## VITISV_036609 – Dienelactone hydrolase domain-containing protein in Vitis vinifera

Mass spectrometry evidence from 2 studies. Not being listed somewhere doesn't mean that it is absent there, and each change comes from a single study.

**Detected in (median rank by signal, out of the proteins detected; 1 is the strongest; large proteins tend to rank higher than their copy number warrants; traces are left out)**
berry skin	#210 of 1000 (1 study)
berry skin (Vitis vinifera with Vitis labrusca)	#200 of 820 (1 study)
berry skin (Vitis vinifera with Vitis berlandieri with Vitis riparia)	#290 of 1000 (1 study)
leaf petiole	#790 of 3900 (1 study)
leaf petiole (Vitis vinifera with Grapevine red blotch virus)	#850 of 4000 (1 study)
leaf	#1000 of 2900 (1 study)
leaf (Vitis vinifera with Grapevine red blotch virus)	#1100 of 3000 (1 study)
young leaf	#1500 of 2400 (1 study)
young leaf (Vitis vinifera with Grapevine red blotch virus)	#1500 of 2400 (1 study)